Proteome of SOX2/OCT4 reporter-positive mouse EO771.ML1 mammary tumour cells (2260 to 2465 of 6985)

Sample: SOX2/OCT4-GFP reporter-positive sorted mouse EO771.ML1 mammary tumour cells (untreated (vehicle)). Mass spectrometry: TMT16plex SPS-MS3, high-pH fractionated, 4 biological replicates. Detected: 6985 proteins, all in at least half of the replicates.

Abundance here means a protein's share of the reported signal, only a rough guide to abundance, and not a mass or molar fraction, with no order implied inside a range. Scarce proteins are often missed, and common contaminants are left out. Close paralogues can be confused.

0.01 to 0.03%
A430005L14Rik (UPF0688 protein C1orf174 homolog); Abcf3 (ATP-binding cassette sub-family F member 3); Abl2 (Tyrosine-protein kinase); Acss2 (Uncharacterized protein); Acy1 (Aminoacylase-1); Adam9 (Disintegrin and metalloproteinase domain-containing protein 9); Adi1 (Acireductone dioxygenase); Akap10 (A-kinase anchor protein 10, mitochondrial); Anapc4 (Anaphase-promoting complex subunit 4); Ankrd52 (Serine/threonine-protein phosphatase 6 regulatory ankyrin repeat subunit C); Ap1m1 (AP-1 complex subunit mu-1); Arap1 (Arf-GAP with Rho-GAP domain, ANK repeat and PH domain-containing protein 1); Arf4 (ADP-ribosylation factor 4); Armc6 (Armadillo repeat-containing protein 6); Ascc1 (Activating signal cointegrator 1 complex subunit 1); Aspm (Abnormal spindle-like microcephaly-associated protein homolog); Atad1 (Outer mitochondrial transmembrane helix translocase); Atf7 (Cyclic AMP-dependent transcription factor ATF-7); Atp1b3 (Sodium/potassium-transporting ATPase subunit beta-3); Atp5po (ATP synthase peripheral stalk subunit OSCP, mitochondrial); Bax (Bcl2-associated X protein, isoform CRA_b); Bcat1 (Branched-chain-amino-acid aminotransferase); Bcr (Breakpoint cluster region protein); Blvra (Biliverdin reductase A).
Blvrb (Flavin reductase (NADPH)); Bpnt1 (3'(2'),5'-bisphosphate nucleotidase 1); Cbx8 (Chromobox protein homolog 8); Cdk2 (Cyclin-dependent kinase 2, isoform CRA_b); Cdk5 (Cyclin-dependent kinase 5); Cdk5rap3 (CDK5 regulatory subunit-associated protein 3); Cfl2 (ADF-H domain-containing protein); Chmp5 (Charged multivesicular body protein 5); Cisd1 (CDGSH iron-sulfur domain-containing protein 1); Col6a1 (Collagen alpha-1(VI) chain); Colgalt1 (Procollagen galactosyltransferase 1); Cops7a (COP9 signalosome complex subunit 7a); Cox4i1 (Cytochrome c oxidase subunit 4 isoform 1, mitochondrial); Cpsf6 (Cleavage and polyadenylation specificity factor subunit 6); Crat (Carnitine O-acetyltransferase); Crbn (Protein cereblon); Csnk2a2 (Protein kinase domain-containing protein); Csrp1 (Cysteine and glycine-rich protein 1); Ctsa (Carboxypeptidase); Cwf19l1 (CWF19-like protein 1); Cyld (Ubiquitin carboxyl-terminal hydrolase CYLD); Dbi (Diazepam binding inhibitor); Ddx50 (ATP-dependent RNA helicase DDX50); Def6 (Differentially expressed in FDCP 6).
Dhrs1 (Dehydrogenase/reductase SDR family member 1); Dhx35 (DEAH (Asp-Glu-Ala-His) box polypeptide 35); Dnajc11 (DnaJ homolog subfamily C member 11); Drap1 (Dr1-associated corepressor); E2f4 (Transcription factor E2F4); Echs1 (Enoyl-CoA hydratase, mitochondrial); Eefsec (Eukaryotic elongation factor, selenocysteine-tRNA-specific); Ehmt2 (Histone-lysine N-methyltransferase EHMT2); Eif3k (Eukaryotic translation initiation factor 3 subunit K); Eloa (Elongin-A); Elp4 (Elongator complex protein 4); Eno3 (Beta-enolase); Epb4.1 (Protein 4.1); Eri1 (3'-5' exoribonuclease 1); Exoc1 (Exocyst complex component 1); Exoc5 (Uncharacterized protein); Fabp4 (Fatty acid-binding protein, adipocyte); Fancd2 (Uncharacterized protein); Filip1l (Filamin A-interacting protein 1-like); Flcn (Folliculin); Get3 (ATPase GET3); Gga2 (ADP-ribosylation factor-binding protein GGA2); Glrx3 (Glutaredoxin-3); Gltp (GLTP domain-containing protein).
Golga1 (Golgin subfamily A member 1); Golm2 (Protein GOLM2); Gpr107 (Uncharacterized protein); Gpt2 (Alanine aminotransferase 2); Gsdmd (Gasdermin-D); Gtf2h1 (General transcription factor IIH subunit 1); Gtf3c3 (General transcription factor IIIC, polypeptide 3); Gtse1 (G two S phase expressed protein 1, isoform CRA_a); Hars2 (Histidine--tRNA ligase, mitochondrial); Hdac6 (Protein deacetylase HDAC6); Hps5 (BLOC-2 complex member HPS5); Hspa2 (Heat shock-related 70 kDa protein 2); Hspbap1 (HSPB1-associated protein 1); Htra2 (PDZ domain-containing protein); Idh2 (Isocitrate dehydrogenase [NADP], mitochondrial); Idh3g (Isocitrate dehydrogenase); Ifrd1 (Interferon-related developmental regulator 1); Incenp (Inner centromere protein); Insr (Tyrosine-protein kinase receptor); Ints2 (Uncharacterized protein); Ipo8 (Importin-8); Irgm2 (Immunity-related GTPase family M protein 2); Ist1 (IST1 homolog); Kif1b (Kinesin-like protein KIF1B).
Lancl2 (LanC-like protein 2); Lars2 (Leucyl-tRNA synthetase, mitochondrial); Limd1 (LIM domain-containing protein 1); Lsm4 (U6 snRNA-associated Sm-like protein LSm4); Map1s (Microtubule-associated protein 1S); Map4k5 (Mitogen-activated protein kinase kinase kinase kinase 5); Marcksl1 (MARCKS-related protein); Mccc1 (Methylcrotonoyl-CoA carboxylase subunit alpha, mitochondrial); Mecr (Enoyl-[acyl-carrier-protein] reductase, mitochondrial); Mmp14 (Matrix metalloproteinase-14); Mob4 (MOB-like protein phocein); Mogs (Mannosyl-oligosaccharide glucosidase); Morf4l1 (MRG domain-containing protein); Mphosph8 (M-phase phosphoprotein 8); Mroh1 (Maestro heat-like repeat-containing protein family member 1); Mrpl58 (Large ribosomal subunit protein mL62); Mrps30 (Large ribosomal subunit protein mL65); Msto1 (Protein misato homolog 1); Naxe (NAD(P)H-hydrate epimerase); Ncbp3 (Nuclear cap-binding protein subunit 3); Ncor1 (Nuclear receptor corepressor 1); Ndufs3 (NADH dehydrogenase [ubiquinone] iron-sulfur protein 3, mitochondrial); Nelfb (Negative elongation factor B); Nfat5 (Nuclear factor of activated T-cells 5).
Nid1 (Nidogen-1); Nit2 (Omega-amidase NIT2); Nmd3 (60S ribosomal export protein NMD3); Nop16 (Nucleolar protein 16); Nt5c2 (Cytosolic purine 5'-nucleotidase); Nt5c3a (Cytosolic 5'-nucleotidase 3A); Nusap1 (Nucleolar and spindle-associated protein 1); Oas2 (2'-5'-oligoadenylate synthase 2); Parg (Poly (ADP-ribose) glycohydrolase, isoform CRA_c); Parp10 (Protein mono-ADP-ribosyltransferase PARP10); Pbdc1 (Protein PBDC1); Pcdhgb1 (Protocadherin gamma B1); Pcf11 (Pre-mRNA cleavage complex 2 protein Pcf11); Pdap1 (PDGFA associated protein 1); Pde12 (2',5'-phosphodiesterase 12); Pi4k2b (Phosphatidylinositol 4-kinase type 2-beta); Pik3c2a (Phosphatidylinositol 4-phosphate 3-kinase C2 domain-containing subunit alpha); Pik3r4 (Phosphoinositide 3-kinase regulatory subunit 4); Pofut2 (Uncharacterized protein); Ppp1r18 (Phostensin); Prkca (Protein kinase C); Prpf38b (Pre-mRNA-splicing factor 38B); Prrc1 (Protein PRRC1); Prune2 (Protein prune homolog 2).
Psmb8 (Proteasome subunit beta type-8); Psmd5 (26S proteasome non-ATPase regulatory subunit 5); Ptgs1 (Prostaglandin G/H synthase 1); Ptpn12 (Tyrosine-protein phosphatase non-receptor type 12); Ptpn21 (Tyrosine-protein phosphatase non-receptor type); Rad18 (E3 ubiquitin-protein ligase RAD18); Riox2 (Ribosomal oxygenase 2); Rpa2 (Replication protein A2); Rpl38 (Large ribosomal subunit protein eL38); Rsbn1 (Lysine-specific demethylase 9); Rsrc2 (Arginine/serine-rich coiled-coil protein 2); Saal1 (Synoviocyte proliferation-associated in collagen-induced arthritis 1); Scaf8 (SR-related and CTD-associated factor 8); Scfd2 (Sec1 family domain-containing protein 2); Sdad1 (Protein SDA1); Sec24a (Protein transport protein Sec24A); Setdb1 (Histone-lysine N-methyltransferase); Shc1 (SHC-transforming protein 1); Sipa1l1 (Signal-induced proliferation-associated 1-like protein 1); Skic8 (Superkiller complex protein 8); Skp1 (S-phase kinase-associated protein 1); Slc30a1 (Proton-coupled zinc antiporter SLC30A1); Smad2 (Mothers against decapentaplegic homolog 2); Smad4 (Mothers against decapentaplegic homolog).
Smc6 (Structural maintenance of chromosomes protein 6); Snap47 (Synaptosomal-associated protein 47); Srsf5 (Serine/arginine-rich splicing factor 5); Stam (Signal transducing adaptor molecule (SH3 domain and ITAM motif) 1, isoform CRA_b); Stim1 (Stromal interaction molecule 1); Stk24 (Serine/threonine-protein kinase 24); Ston1 (Stonin-1); Swi5 (DNA repair protein SWI5 homolog); Syap1 (Synapse-associated protein 1); Tab1 (TGF-beta-activated kinase 1 and MAP3K7-binding protein 1); Tango6 (Transport and Golgi organization protein 6 homolog); Tap2 (Uncharacterized protein); Tbc1d4 (TBC1 domain family member 4); Tbc1d9b (TBC1 domain family member 9B); Tcf20 (Transcription factor 20); Thoc3 (THO complex subunit 3); Tk1 (Thymidine kinase); Tpm2 (Tropomyosin beta chain); Trim47 (E3 ubiquitin-protein ligase TRIM47); Trpv2 (Transient receptor potential cation channel subfamily V member 2); Tsfm (Elongation factor Ts, mitochondrial); Tsn (Translin); Ttc4 (Tetratricopeptide repeat protein 4); Tubb2a (Tubulin beta-2A chain).
Twf1 (Twinfilin-1); Uba5 (Ubiquitin-like modifier-activating enzyme 5); Unc5b (Netrin receptor UNC5B); Upf3b (UPF3 regulator of nonsense transcripts homolog B (yeast)); Uri1 (Unconventional prefoldin RPB5 interactor); Usp28 (Ubiquitin carboxyl-terminal hydrolase 28); Uvrag (Uncharacterized protein); Vta1 (Vacuolar protein sorting-associated protein VTA1 homolog); Zbtb8os (Protein archease); Zc3h13 (Zinc finger CCCH domain-containing protein 13); Zmpste24 (CAAX prenyl protease 1 homolog); Znf830 (Zinc finger protein 830); Znhit6 (Box C/D snoRNA protein 1); Zwilch (Protein zwilch homolog).